**Neurospora crassa NCU00379 – Guanine nucleotide-exchange factor SEC12 [Q7RYT0]**

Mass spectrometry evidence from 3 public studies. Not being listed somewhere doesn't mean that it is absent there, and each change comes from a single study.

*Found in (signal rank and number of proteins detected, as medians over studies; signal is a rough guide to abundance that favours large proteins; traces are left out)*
  conidia — #1100 of 3600 (1 study)
  cultured cells — #1400 of 3200 (2 studies, 1200 to 1500)
  mycelium — #1800 of 3600 (1 study)